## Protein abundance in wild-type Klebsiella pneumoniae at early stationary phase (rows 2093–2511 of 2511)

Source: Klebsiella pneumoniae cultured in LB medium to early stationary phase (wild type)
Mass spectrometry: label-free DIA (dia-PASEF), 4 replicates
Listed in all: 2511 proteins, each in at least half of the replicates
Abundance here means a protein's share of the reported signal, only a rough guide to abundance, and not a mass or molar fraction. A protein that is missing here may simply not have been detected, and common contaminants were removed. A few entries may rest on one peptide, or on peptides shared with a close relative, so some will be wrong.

2093. trpR, Trp operon repressor; 29 ppm
2094. KPHS_04830, Adenine deaminase dihydroorotase; 29 ppm
2095. KPHS_36130, Universal stress protein; 29 ppm
2096. dnaT, Primosomal protein 1; 29 ppm
2097. KPHS_38800, Acyl-CoA N-acyltransferase; 29 ppm
2098. KPHS_38730, Glutamate synthase subunit small chain; 29 ppm
2099. KPHS_07470, Citrate lyase alpha chain; 29 ppm, detected in 3 of 4
2100. KPHS_42810, Propanediol utilization: polyhedral bodies; 29 ppm
2101. KPHS_46120, YfdX like protein; 29 ppm
2102. KPHS_14180, Choline transport protein BetT; 29 ppm
2103. KPHS_29390, Beta-glucosidase; 29 ppm
2104. KPHS_33410, aminodeoxychorismate synthase; 29 ppm
2105. msrP, Protein-methionine-sulfoxide reductase catalytic subunit MsrP; 29 ppm
2106. KPHS_05890, GCN5-related N-acetyltransferase; 29 ppm
2107. KPHS_24510, 4-carboxymuconolactone decarboxylase; 29 ppm
2108. KPHS_24950, Spermidine N1-acetyltransferase; 29 ppm
2109. KPHS_52690, Keto-hydroxyglutarate-aldolase/keto-deoxy-phosphogluconate aldolase; 28 ppm
2110. KPHS_50260, Oxidoreductase; 28 ppm
2111. KPHS_11910, Potassium efflux protein KefA; 28 ppm
2112. KPHS_38450, Outer membrane lipoprotein YfeY; 28 ppm
2113. KPHS_37840, YfcL family protein; 28 ppm
2114. KPHS_07990, Acetolactate synthase small subunit; 28 ppm
2115. KPHS_06190, Porin; 28 ppm
2116. KPHS_47290, CRM domain-containing protein; 28 ppm
2117. KPHS_52230, LacI transcriptional regulator; 28 ppm
2118. KPHS_22140, UPF0283 membrane protein KPHS_22140; 28 ppm
2119. KPHS_19240, Iron uptake system component EfeO; 28 ppm
2120. KPHS_10860, Amidohydrolase 3 domain-containing protein; 28 ppm
2121. KPHS_26030, Glycosyl hydrolase-like 10 domain-containing protein; 28 ppm
2122. KPHS_36890, Nucleoid-associated protein KPHS_36890; 28 ppm
2123. acpH, Acyl carrier protein phosphodiesterase; 28 ppm, detected in 2 of 4
2124. KPHS_36040, SorC family transcriptional regulator; 28 ppm
2125. KPHS_35690, Polysaccharide export protein; 28 ppm
2126. KPHS_11170, 4-methyl-5(Beta-hydroxyethyl)-thiazole monophosphate biosynthesis enzyme; 28 ppm
2127. KPHS_36030, D-arabinitol dehydrogenase; 28 ppm
2128. queF, NADPH-dependent 7-cyano-7-deazaguanine reductase; 28 ppm
2129. KPHS_51270, Heptosyl transferase; 28 ppm
2130. KPHS_39250, Enhanced serine sensitivity; 28 ppm
2131. KPHS_34930, Rad50/SbcC-type AAA domain-containing protein; 27 ppm, detected in 2 of 4
2132. KPHS_16410, Molybdopterin synthase catalytic subunit; 27 ppm
2133. murJ, Probable lipid II flippase MurJ; 27 ppm
2134. purD, Phosphoribosylamine--glycine ligase; 27 ppm
2135. ispD, 2-C-methyl-D-erythritol 4-phosphate cytidylyltransferase; 27 ppm
2136. recC, RecBCD enzyme subunit RecC; 27 ppm
2137. thrB, Homoserine kinase; 27 ppm
2138. KPHS_00150, Molybdopterin-guanine dinucleotide biosynthesis protein B; 27 ppm
2139. KPHS_43920, Inner membrane protein; 27 ppm
2140. KPHS_22080, Phage shock protein operon transcriptional activator; 27 ppm
2141. astA, Arginine N-succinyltransferase; 27 ppm
2142. KPHS_11940, Primosomal replication protein N; 27 ppm
2143. KPHS_45630, 1-acyl-sn-glycerol-3-phosphate acyltransferase; 27 ppm
2144. KPHS_14210, Small-conductance mechanosensitive ion channel MscS; 27 ppm
2145. KPHS_37640, Histidine/lysine/arginine/ornithine transporter subunit; 27 ppm
2146. KPHS_17740, Arginine transport ATP-binding protein ArtP; 27 ppm
2147. KPHS_20780, An aldehyde reductase; 27 ppm
2148. KPHS_06140, Transmembrane protein; 27 ppm
2149. KPHS_45570, AraC family transcriptional regulator; 27 ppm
2150. KPHS_41110, Sorbitol-6-phosphate dehydrogenase; 27 ppm
2151. KPHS_17710, Arginine ABC transporter permease protein ArtM; 27 ppm
2152. KPHS_35190, LysR-family transcriptional regulator; 27 ppm, detected in 2 of 4
2153. KPHS_49890, Heavy-metal transporting ATPase ZntA; 27 ppm
2154. KPHS_06650, DNA replication protein DnaC; 26 ppm
2155. KPHS_00440, 6-phosphofructokinase; 26 ppm
2156. KPHS_p100900, ParB/Sulfiredoxin domain-containing protein; 26 ppm
2157. KPHS_09370, YaeQ family protein; 26 ppm
2158. KPHS_09450, D-methionine transport system permease protein MetI; 26 ppm
2159. KPHS_08940, Pullulanase secretion protein PulS; 26 ppm
2160. KPHS_19870, TonB-dependent receptor; 26 ppm
2161. KPHS_01260, LysR-family bacterial regulatory protein; 26 ppm
2162. KPHS_19800, DUF1425 domain-containing protein; 26 ppm
2163. KPHS_13410, Amino acid ABC transporter, periplasmic amino acid-binding protein; 26 ppm
2164. KPHS_50350, Phosphodiesterase; 26 ppm
2165. KPHS_32910, ATP-binding component of leucine transport; 26 ppm
2166. KPHS_26220, 6-phospho-beta-glucosidase; 26 ppm
2167. KPHS_26460, DeoR transcriptional regulator; 26 ppm
2168. KPHS_09990, AcoK; 26 ppm
2169. KPHS_47780, YcfR family protein; 26 ppm
2170. atpB, ATP synthase subunit a; 25 ppm
2171. cmoB, tRNA U34 carboxymethyltransferase; 25 ppm
2172. kefG, Glutathione-regulated potassium-efflux system ancillary protein KefG; 25 ppm
2173. coaE, Dephospho-CoA kinase; 25 ppm
2174. KPHS_13400, Aminobenzoyl-glutamate utilization protein; 25 ppm
2175. KPHS_15020, UPF0250 protein KPHS_15020; 25 ppm
2176. KPHS_27340, Deoxygluconate dehydrogenase; 25 ppm
2177. KPHS_34980, Sodium:hydrogen antiporter; 25 ppm
2178. katG, Catalase-peroxidase; 25 ppm
2179. KPHS_16450, Uncharacterized protein YbhP; 25 ppm
2180. KPHS_04710, Acyltransferase domain protein; 25 ppm
2181. KPHS_34030, DUF72 domain-containing protein; 25 ppm
2182. KPHS_08330, Alpha-N-arabinofuranosidase 2; 25 ppm
2183. KPHS_23440, Uncharacterized protein; 25 ppm
2184. dgoD, D-galactonate dehydratase; 25 ppm
2185. KPHS_50050, Nickel ABC transporter periplasmic substrate-binding protein; 25 ppm
2186. KPHS_46900, Fido domain-containing protein; 25 ppm
2187. fucK, L-fuculokinase; 25 ppm
2188. KPHS_04800, Cytoplasmic protein; 25 ppm
2189. KPHS_16890, DUF1479 domain-containing protein; 25 ppm
2190. KPHS_41430, Phospho-beta-glucosidase B, cryptic; 25 ppm
2191. KPHS_47890, Cell shape-determining protein MreC; 25 ppm
2192. KPHS_17690, histidine kinase; 24 ppm
2193. KPHS_10580, DUF1615 domain-containing protein; 24 ppm
2194. KPHS_48410, Zinc-responsive transcriptional regulator; 24 ppm
2195. KPHS_25710, GNAT family acetyltransferase; 24 ppm
2196. KPHS_37250, O-succinylbenzoic acid--CoA ligase; 24 ppm
2197. KPHS_11830, Inner membrane protein; 24 ppm
2198. argC, N-acetyl-gamma-glutamyl-phosphate reductase; 24 ppm
2199. KPHS_32820, Cold shock protein E; 24 ppm, detected in 3 of 4
2200. mtnK, Methylthioribose kinase; 24 ppm
2201. KPHS_50280, Inner membrane protein YhjD; 24 ppm
2202. KPHS_48010, tRNA-dihydrouridine synthase; 24 ppm
2203. KPHS_35470, UDP-galactopyranose mutase; 24 ppm
2204. KPHS_20550, Uncharacterized protein; 24 ppm
2205. KPHS_35080, diguanylate cyclase; 24 ppm
2206. KPHS_36770, Binding-protein-dependent transporter; 24 ppm
2207. KPHS_49000, Peptidyl-prolyl cis-trans isomerase; 24 ppm
2208. KPHS_42780, PduO; 24 ppm
2209. KPHS_36760, Oligopeptide ABC transporter periplasmic substrate-binding protein; 24 ppm
2210. wecD, dTDP-fucosamine acetyltransferase; 24 ppm
2211. KPHS_27110, Serine-pyruvate aminotransferase/ aspartate aminotransferase; 24 ppm
2212. KPHS_29870, LysR family transcriptional regulator; 24 ppm
2213. KPHS_01470, Uroporphyrinogen-III synthase; 24 ppm
2214. KPHS_02930, Inositol monophosphatase; 24 ppm
2215. KPHS_06590, PTS family mannose/fructose/sorbose porter component IID; 24 ppm
2216. KPHS_05960, tryptophan--tRNA ligase; 23 ppm
2217. KPHS_43630, Acyltransferase domain-containing protein; 23 ppm
2218. KPHS_48240, Integrase family protein; 23 ppm
2219. KPHS_23580, Dicarboxylate transport; 23 ppm
2220. mltG, Endolytic murein transglycosylase; 23 ppm
2221. KPHS_43800, Carboxymuconolactone decarboxylase; 23 ppm
2222. KPHS_52910, Glucosamine/galactosamine-6-phosphate isomerase domain-containing protein; 23 ppm
2223. KPHS_37800, Flagella biosynthesis regulator; 23 ppm, detected in 3 of 4
2224. rbsK, Ribokinase; 23 ppm
2225. KPHS_41310, Hydrogenase 3, large subunit (Part of FHL complex); 23 ppm
2226. KPHS_31360, TetR-family trancriptional regulatory protein; 23 ppm
2227. KPHS_52210, Protocatechuate 4,5-dioxygenase; 23 ppm
2228. KPHS_18920, Gamma-glutamyl-gamma-aminobutyraldehyde dehydrogenase; 23 ppm
2229. KPHS_39400, Stationary phase inducible protein CsiE; 23 ppm
2230. mrdB, Peptidoglycan glycosyltransferase MrdB; 23 ppm
2231. KPHS_26370, AMP-dependent synthetase and ligase; 23 ppm, detected in 2 of 4
2232. KPHS_31390, Iron ABC transporter, periplasmic iron-binding protein; 23 ppm
2233. KPHS_46740, Transport protein; 23 ppm
2234. KPHS_11470, 4-hydroxybenzoyl-CoA thioesterase; 23 ppm
2235. KPHS_34300, Dihydrodipicolinate synthase; 23 ppm
2236. KPHS_11760, Maltoporin; 23 ppm
2237. KPHS_49630, Glycerol-3-phosphate transporter ATP-binding subunit; 22 ppm
2238. KPHS_49590, Acyltransferase; 22 ppm
2239. KPHS_p101020, Uncharacterized protein; 22 ppm
2240. rfaH, Transcription antitermination protein RfaH; 22 ppm
2241. KPHS_43520, FimB; 22 ppm
2242. glsA, Glutaminase; 22 ppm
2243. KPHS_40800, Ribonucleoside-diphosphate reductase subunit beta; 22 ppm
2244. rlmC, 23S rRNA (uracil(747)-C(5))-methyltransferase RlmC; 22 ppm
2245. KPHS_43230, ATP-binding component of a transport system; 22 ppm
2246. KPHS_16010, Molybdate transporter periplasmic protein; 22 ppm
2247. KPHS_10810, Proline permease; 22 ppm
2248. KPHS_32110, Nitrate/nitrite transporter; 22 ppm
2249. rhlB, ATP-dependent RNA helicase RhlB; 22 ppm
2250. KPHS_46880, Galactitol-1-phosphate dehydrogenase; 22 ppm
2251. glaH, Glutarate 2-hydroxylase; 21 ppm
2252. KPHS_28180, GNAT family transcriptional regulator; 21 ppm
2253. KPHS_02700, Zinc uptake transcriptional repressor; 21 ppm
2254. KPHS_42820, Propanediol utilization: polyhedral bodies; 21 ppm
2255. KPHS_32390, Albicidin resistance protein; 21 ppm
2256. KPHS_52740, Sugar phosphatase; 21 ppm
2257. KPHS_25520, Oxidoreductase; 21 ppm
2258. KPHS_21640, Enzyme of the trp operon; 21 ppm
2259. KPHS_07980, Acetolactate synthase; 21 ppm
2260. KPHS_28790, Receptor; 21 ppm
2261. KPHS_33540, Cold shock-like protein CspC; 21 ppm, detected in 3 of 4
2262. hemH, Ferrochelatase; 21 ppm
2263. KPHS_p200180, Transposase; 21 ppm
2264. KPHS_29680, DUF1289 domain-containing protein; 21 ppm
2265. KPHS_29280, Transcriptional regulator (LysR family); 21 ppm
2266. KPHS_43240, ABC transporter periplasmic binding protein; 21 ppm
2267. KPHS_13160, Oxidoreductase; 21 ppm
2268. KPHS_14800, Biotin sulfoxide reductase; 21 ppm
2269. KPHS_30570, Heme exporter protein D; 21 ppm, detected in 3 of 4
2270. rcsA, Transcriptional regulatory protein RcsA; 21 ppm
2271. KPHS_14340, Transketolase domain protein; 21 ppm
2272. KPHS_14920, Ribonuclease T2; 21 ppm, detected in 3 of 4
2273. KPHS_17680, Positive response regulator; 21 ppm
2274. KPHS_40690, Uncharacterized protein; 21 ppm
2275. KPHS_05870, Sensor protein; 21 ppm
2276. birA, Bifunctional ligase/repressor BirA; 21 ppm
2277. KPHS_03480, Alpha-galactosidase; 21 ppm
2278. KPHS_18370, Outer membrane protein 1A/OmpK35 porin; 20 ppm
2279. KPHS_02610, Maltose operon periplasmic; 20 ppm
2280. KPHS_04900, Anaerobic ribonucleoside-triphosphate reductase-activating protein; 20 ppm
2281. KPHS_46870, PTS system, galactitol-specific IIC subunit; 20 ppm
2282. KPHS_14350, Transketolase C-terminal subunit; 20 ppm
2283. KPHS_38740, Efflux pump membrane transporter; 20 ppm
2284. KPHS_50080, Nickel transporter ATP-binding protein; 20 ppm
2285. KPHS_36520, DNA-binding transcriptional regulator GalS; 20 ppm
2286. KPHS_32960, High-affinity branched-chain amino acid ABC transporter periplasmic substrate-binding protein; 20 ppm
2287. KPHS_08650, NodB homology domain-containing protein; 20 ppm
2288. KPHS_14760, Inner-membrane translocator; 20 ppm
2289. KPHS_45520, Biopolymer transport protein ExbD; 20 ppm
2290. KPHS_41250, Cryptic 6-phospho-beta-glucosidase; 20 ppm
2291. KPHS_06020, Transcriptional regulator LysR; 20 ppm
2292. tusC, Protein TusC; 19 ppm
2293. KPHS_36720, Enzyme; 19 ppm
2294. dedD, Cell division protein DedD; 19 ppm
2295. KPHS_43890, Thiol:disulfide interchange protein; 19 ppm
2296. KPHS_26430, DeoR transcriptional regulator; 19 ppm
2297. KPHS_41600, Acetolactate synthase III large subunit; 19 ppm
2298. KPHS_20720, Antibiotic biosynthesis monooxygenase; 19 ppm
2299. KPHS_30640, Glyoxalase; 19 ppm
2300. KPHS_39120, Gfo/Idh/MocA-like oxidoreductase N-terminal domain-containing protein; 19 ppm
2301. murQ, N-acetylmuramic acid 6-phosphate etherase; 19 ppm
2302. KPHS_36740, Lipoprotein; 19 ppm
2303. KPHS_19210, Choline dehydrogenase; 19 ppm
2304. KPHS_19310, Transcriptional regulator, LysR family; 19 ppm
2305. KPHS_09520, UbiE/COQ5 family methyltransferase; 19 ppm
2306. dtd, D-aminoacyl-tRNA deacylase; 19 ppm
2307. KPHS_08340, Permease of the Na+:galactoside symporter family; 19 ppm
2308. mdtC, Multidrug resistance protein MdtC; 19 ppm
2309. lysA, Diaminopimelate decarboxylase; 19 ppm, detected in 3 of 4
2310. rsmJ, Ribosomal RNA small subunit methyltransferase J; 19 ppm
2311. KPHS_06100, ATPase BadF/BadG/BcrA/BcrD type domain-containing protein; 19 ppm
2312. KPHS_49690, High-affinity branched-chain amino acid transport ATP-binding protein; 18 ppm
2313. KPHS_36970, Multidrug transporter membrane component/ATP-binding component; 18 ppm, detected in 3 of 4
2314. KPHS_26020, HipA family toxin-antitoxin system; 18 ppm
2315. mdtA, Multidrug resistance protein MdtA; 18 ppm
2316. KPHS_11630, GntR family transcriptional regulator; 18 ppm
2317. KPHS_25180, Aldolase; 18 ppm
2318. prmA, Ribosomal protein L11 methyltransferase; 18 ppm
2319. KPHS_50270, LysR-family transcriptional regulator; 18 ppm
2320. btuB, Vitamin B12 transporter BtuB; 18 ppm
2321. KPHS_52380, Helix-turn-helix protein; 18 ppm
2322. KPHS_40830, Glycine/betaine/proline transport system periplasmic binding component; 18 ppm
2323. phnN, Ribose 1,5-bisphosphate phosphokinase PhnN; 18 ppm
2324. KPHS_01640, Threonine efflux system; 18 ppm
2325. KPHS_49730, High-affinity branched-chain amino acid ABC transporter periplasmic substrate-binding protein; 18 ppm
2326. KPHS_09850, UPF0386 protein KPHS_09850; 18 ppm
2327. KPHS_51840, HTH rpiR-type domain-containing protein; 17 ppm
2328. KPHS_19340, Oxidoreductase component; 17 ppm
2329. KPHS_39970, Iron-regulated membrane protein; 17 ppm
2330. KPHS_08490, peptidylprolyl isomerase; 17 ppm
2331. kup, Low affinity potassium transport system protein Kup; 17 ppm
2332. rnt, Ribonuclease T; 17 ppm
2333. KPHS_28890, DUF2526 family protein; 17 ppm
2334. KPHS_07370, Alanyl-tRNA synthetase-related protein; 17 ppm
2335. KPHS_18610, ABC-type transport auxiliary lipoprotein component domain-containing protein; 17 ppm
2336. trmD, tRNA (guanine-N(1)-)-methyltransferase; 17 ppm
2337. KPHS_03290, Ribose ABC superfamily ATP binding cassette transporter, binding protein; 17 ppm
2338. KPHS_24910, Anaerobic dimethyl sulfoxide reductase subunit B; 17 ppm
2339. KPHS_08560, Chaperone lipoprotein YacC; 17 ppm
2340. KPHS_03440, Glyoxalase/fosfomycin resistance/dioxygenase domain-containing protein; 17 ppm
2341. cobS, Adenosylcobinamide-GDP ribazoletransferase; 17 ppm
2342. KPHS_05190, Lipopolysaccharide export system permease protein LptF; 17 ppm
2343. KPHS_44640, Probable Fe(2+)-trafficking protein; 17 ppm
2344. KPHS_17700, Arginine 3rd transport system periplasmic binding protein; 17 ppm
2345. KPHS_44780, DNA-binding prophage protein; 17 ppm, detected in 3 of 4
2346. KPHS_50040, LysR-family transcriptional regulator; 16 ppm
2347. KPHS_14740, D-isomer specific 2-hydroxyacid dehydrogenase NAD-binding protein; 16 ppm
2348. KPHS_02810, MmcQ/YjbR family DNA-binding protein; 16 ppm
2349. KPHS_13180, Periplasmic binding protein; 16 ppm
2350. KPHS_03230, Formate dehydrogenase-H; 16 ppm
2351. KPHS_44680, Ornithine decarboxylase; 16 ppm
2352. KPHS_21510, Short-chain dehydrogenase/reductase SDR; 16 ppm
2353. KPHS_22270, Alpha/beta hydrolase; 16 ppm
2354. KPHS_49680, Antitoxin; 16 ppm
2355. KPHS_47550, Phosphocarrier protein NPr; 16 ppm
2356. KPHS_02480, UDP-3-O-(3-hydroxymyristoyl)-glucosamine N-acyltransferase; 16 ppm
2357. KPHS_29630, Multidrug resistance protein; 16 ppm
2358. KPHS_47740, peptidase Do; 15 ppm
2359. KPHS_19940, Enzyme; 15 ppm
2360. rpmE2, Large ribosomal subunit protein bL31B; 15 ppm
2361. tatE, Probable Sec-independent protein translocase protein TatE; 15 ppm
2362. KPHS_46980, Intracellular proteinase; 15 ppm
2363. KPHS_49870, Receptor; 15 ppm
2364. KPHS_26000, 5-hydroxyisourate hydrolase; 15 ppm
2365. KPHS_30650, ABC transport system ATP-binding component; 15 ppm
2366. KPHS_14520, YbdD/YjiX family protein; 15 ppm
2367. KPHS_14300, DUF2291 domain-containing protein; 15 ppm
2368. gpsA, Glycerol-3-phosphate dehydrogenase; 15 ppm
2369. KPHS_32070, Nitrate reductase 1, delta subunit, assembly function; 15 ppm
2370. KPHS_21080, Cytochrome oxidase; 15 ppm
2371. idi, Isopentenyl-diphosphate Delta-isomerase; 15 ppm, detected in 3 of 4
2372. clsA, Cardiolipin synthase A; 15 ppm
2373. KPHS_03810, Lipoprotein; 15 ppm
2374. KPHS_52450, Acetolactate synthase; 15 ppm, detected in 3 of 4
2375. KPHS_28960, Secreted protein; 15 ppm
2376. KPHS_24520, Small-conductance mechanosensitive channel; 15 ppm
2377. KPHS_46830, PTS family enzyme IIA/FPr; 14 ppm, detected in 3 of 4
2378. hisA, 1-(5-phosphoribosyl)-5-[(5-phosphoribosylamino)methylideneamino] imidazole-4-carboxamide isomerase; 14 ppm
2379. KPHS_00580, Alcohol dehydrogenase; 14 ppm
2380. KPHS_34310, CDP-diacylglycerol--glycerol-3-phosphate 3-phosphatidyltransferase; 14 ppm
2381. rnhB, Ribonuclease HII; 14 ppm
2382. KPHS_46630, S-transferase domain-containing protein; 14 ppm
2383. KPHS_15810, TolA colicin import membrane protein; 14 ppm
2384. KPHS_31960, Thymidine kinase; 14 ppm
2385. tatB, Sec-independent protein translocase protein TatB; 14 ppm
2386. KPHS_22040, HTH cro/C1-type domain-containing protein; 13 ppm
2387. moaA, GTP 3',8-cyclase; 13 ppm
2388. dsrB, Protein DsrB; 13 ppm
2389. KPHS_27080, LysR-family transcriptional regulator; 13 ppm
2390. anmK, Anhydro-N-acetylmuramic acid kinase; 13 ppm
2391. KPHS_38160, Nucleoside permease; 13 ppm
2392. KPHS_18490, Aliphatic sulfonates transport ATP-binding subunit; 13 ppm
2393. KPHS_49260, Sensor histidine kinase EnvZ; 13 ppm
2394. KPHS_19730, aminodeoxychorismate lyase; 13 ppm
2395. KPHS_12090, Bifunctional UDP-sugar hydrolase/5'-nucleotidase periplasmic; 13 ppm
2396. KPHS_03470, DNA-binding transcriptional regulator MelR; 13 ppm
2397. priA, Primosomal protein N'; 13 ppm
2398. ruvA, Holliday junction branch migration complex subunit RuvA; 13 ppm
2399. KPHS_13860, MmcQ/YjbR family DNA-binding protein; 13 ppm
2400. KPHS_49600, Glutathione hydrolase proenzyme; 13 ppm
2401. KPHS_06580, PTS permease; 13 ppm
2402. cysD, Sulfate adenylyltransferase subunit 2; 13 ppm
2403. KPHS_23860, Outer membrane efflux protein; 13 ppm
2404. KPHS_29170, DUF3313 domain-containing protein; 13 ppm
2405. cysC, Adenylyl-sulfate kinase; 12 ppm
2406. citD, Citrate lyase acyl carrier protein; 12 ppm
2407. KPHS_03050, NCS2 family permease; 12 ppm
2408. KPHS_31580, Lipoprotein; 12 ppm
2409. KPHS_31650, Glycine/D-amino acid oxidase; 12 ppm
2410. KPHS_48290, Bacterial transferase hexapeptide domain protein; 12 ppm
2411. tatC, Sec-independent protein translocase protein TatC; 12 ppm
2412. KPHS_39570, DNA-binding transcriptional regulator; 12 ppm, detected in 3 of 4
2413. KPHS_01620, Phospholipase A1; 12 ppm, detected in 3 of 4
2414. KPHS_37680, Lysine-arginine-ornithine-binding periplasmic protein; 12 ppm
2415. KPHS_02340, Alpha helix protein; 12 ppm
2416. KPHS_00560, Raffinose permease; 12 ppm
2417. hemA, Glutamyl-tRNA reductase; 12 ppm
2418. KPHS_06340, 4-hydroxyphenylacetate degradation bifunctional isomerase/decarboxylase C-terminal subunit; 12 ppm, detected in 3 of 4
2419. KPHS_50930, Mannosyl-glycoprotein endo-beta-N-acetylglucosamidase; 12 ppm, detected in 3 of 4
2420. KPHS_13260, Sucrose porin; 12 ppm
2421. KPHS_50410, Cell division protein; 12 ppm, detected in 2 of 4
2422. KPHS_08430, DUF3300 domain-containing protein; 12 ppm
2423. KPHS_06410, D-serine dehydratase-like domain-containing protein; 12 ppm, detected in 3 of 4
2424. KPHS_12180, Thioredoxin protein; 11 ppm
2425. KPHS_36910, Inner membrane protein YejM; 11 ppm
2426. KPHS_35090, Non-heme chloroperoxidase; 11 ppm, detected in 3 of 4
2427. KPHS_01220, Peptidyl-prolyl cis-trans isomerase C; 11 ppm
2428. ccmE, Cytochrome c-type biogenesis protein CcmE; 11 ppm
2429. KPHS_33940, High-affinity zinc transporter ATPase; 11 ppm
2430. KPHS_27480, Epimerase/isomerase; 11 ppm, detected in 3 of 4
2431. KPHS_30610, Gluconate dehydrogenase cytochrome c subunit, putative; 11 ppm
2432. KPHS_03210, Sel1 repeat family protein; 11 ppm
2433. KPHS_26340, Acetyl-CoA acetyltransferase; 11 ppm
2434. KPHS_12320, Uncharacterized protein; 11 ppm
2435. metAS, Homoserine O-succinyltransferase; 11 ppm, detected in 3 of 4
2436. KPHS_25370, 5-methyltetrahydropteroyltriglutamate--homocysteine methyltransferase; 10 ppm
2437. KPHS_03320, histidine kinase; 10 ppm
2438. KPHS_37950, Long-chain fatty acid transport protein; 10 ppm
2439. KPHS_39820, Alpha-ketoglutarate transporter; 10 ppm, detected in 3 of 4
2440. KPHS_08320, Regulatory protein AmpE; 10 ppm, detected in 3 of 4
2441. KPHS_50900, D-xylose transport system ATP-binding component; 10 ppm, detected in 3 of 4
2442. hypA, Hydrogenase maturation factor HypA; 10 ppm
2443. dnaQ, DNA polymerase III subunit epsilon; 10 ppm
2444. zapC, Cell division protein ZapC; 10 ppm
2445. KPHS_33350, Long-chain-fatty-acid--CoA ligase; 9.9 ppm
2446. KPHS_23870, Multidrug resistance efflux pump; 9.8 ppm
2447. KPHS_04600, Gamma-glutamylcyclotransferase AIG2-like domain-containing protein; 9.8 ppm
2448. KPHS_16930, Molybdopterin biosynthesis protein MoeB; 9.8 ppm
2449. KPHS_03540, Transposase; 9.8 ppm
2450. KPHS_09000, Iron-hydroxamate transporter ATP-binding subunit; 9.8 ppm
2451. KPHS_11200, Transport protein; 9.7 ppm
2452. KPHS_39430, Sugar transporter; 9.7 ppm, detected in 3 of 4
2453. mdtB, Multidrug resistance protein MdtB; 9.4 ppm, detected in 3 of 4
2454. KPHS_35170, Shikimate transporter; 9.4 ppm, detected in 3 of 4
2455. KPHS_36100, Phosphomethylpyrimidine kinase; 9.2 ppm
2456. KPHS_05200, Transmembrane protein, transport; 9.2 ppm
2457. KPHS_10830, LysR-family transcriptional regulator; 9.2 ppm, detected in 3 of 4
2458. KPHS_34480, Very short patch repair endonuclease; 9.1 ppm
2459. KPHS_10200, Family IB HAD-hydrolase; 8.9 ppm
2460. KPHS_00880, InsA N-terminal domain-containing protein; 8.5 ppm
2461. KPHS_50370, Cellulose synthase subunit BcsC; 8.4 ppm
2462. KPHS_21410, Enzyme with a phophatase-like domain; 8.4 ppm
2463. KPHS_14290, Ribose ABC transport system ATP-binding component; 8.2 ppm
2464. KPHS_07810, Thiamine-binding periplasmic protein; 8.2 ppm
2465. KPHS_36800, YejG protein; 8.1 ppm, detected in 2 of 4
2466. KPHS_15090, CobC, a phosphohistidine protein; 8.1 ppm, detected in 3 of 4
2467. KPHS_42710, Propanediol utilization: diol dehydratase reactivation; 8.1 ppm
2468. mraY, Phospho-N-acetylmuramoyl-pentapeptide-transferase; 8.1 ppm
2469. KPHS_38130, Oxidoreductase; 7.9 ppm
2470. KPHS_40750, GntR-family bacterial regulatory protein; 7.8 ppm, detected in 3 of 4
2471. KPHS_03820, Uncharacterized protein; 7.8 ppm, detected in 3 of 4
2472. KPHS_p100590, Gp21; 7.7 ppm
2473. KPHS_37940, DUF406 family protein; 7.6 ppm
2474. KPHS_51340, Glycosyltransferase; 7.4 ppm
2475. rbn, Ribonuclease BN; 7.4 ppm
2476. rssB, Regulator of RpoS; 7.2 ppm
2477. KPHS_04950, Phosphotransferase protein; 7.1 ppm
2478. iscR, HTH-type transcriptional regulator IscR; 7.1 ppm
2479. cds1, L-cysteine desulfhydrase Cds1; 7 ppm
2480. KPHS_36260, histidine kinase; 7 ppm
2481. KPHS_20820, YeaC family protein; 6.9 ppm
2482. KPHS_02540, UPF0597 protein KPHS_02540; 6.8 ppm, detected in 3 of 4
2483. KPHS_31890, Oligopeptide transport permease protein; 6.8 ppm
2484. KPHS_49670, Death-on-curing protein of phage P1; 6.7 ppm
2485. KPHS_52600, GntR transcriptional regulator; 6.7 ppm, detected in 3 of 4
2486. KPHS_01150, Acetolactate synthase 2 regulatory subunit; 6.6 ppm
2487. chbG, Chitooligosaccharide deacetylase; 6.6 ppm
2488. hda, DnaA regulatory inactivator Hda; 6 ppm
2489. KPHS_18950, Gamma-glutamyl-gamma-aminobutyrate hydrolase; 5.7 ppm
2490. KPHS_11900, DNA-binding transcriptional repressor AcrR; 5.7 ppm
2491. KPHS_42770, Propanediol utilization: polyhedral bodies; 5.3 ppm, detected in 2 of 4
2492. KPHS_24090, Putative sulfur carrier protein YedF; 5.2 ppm, detected in 3 of 4
2493. KPHS_09420, TsaA-like domain-containing protein; 4.9 ppm
2494. ureE, Urease accessory protein UreE; 4.9 ppm, detected in 2 of 4
2495. KPHS_46930, UPF0102 protein KPHS_46930; 4.8 ppm
2496. KPHS_51740, Sulfate-binding protein; 4.8 ppm
2497. KPHS_02570, Maltose/maltodextrin transport system permease protein; 4.3 ppm, detected in 3 of 4
2498. KPHS_35620, EpsG family protein; 4.2 ppm
2499. KPHS_35980, ABC transport system periplasmic binding protein; 3.9 ppm
2500. KPHS_15890, Homeobox protein; 3.9 ppm
2501. KPHS_36870, GDP-mannose pyrophosphatase; 3.8 ppm, detected in 2 of 4
2502. KPHS_07360, HTH-type transcriptional regulator; 3.5 ppm
2503. KPHS_34570, L,D-transpeptidase; 3.3 ppm, detected in 2 of 4
2504. KPHS_20150, Cupin domain protein; 3.2 ppm, detected in 2 of 4
2505. KPHS_p301400, Type IV conjugative transfer system protein TraH; 3.1 ppm, detected in 2 of 4
2506. KPHS_37420, NADH-quinone oxidoreductase subunit E; 2.8 ppm, detected in 2 of 4
2507. KPHS_41300, Formate hydrogenlyase complex iron-sulfur subunit; 2.5 ppm, detected in 3 of 4
2508. hfq, RNA-binding protein Hfq; 2.2 ppm, detected in 2 of 4
2509. tadA, tRNA-specific adenosine deaminase; 2.1 ppm, detected in 2 of 4
2510. KPHS_28610, alpha-L-rhamnosidase; 1.3 ppm, detected in 2 of 4
2511. KPHS_12050, Cation:proton antiport protein; 1.2 ppm, detected in 2 of 4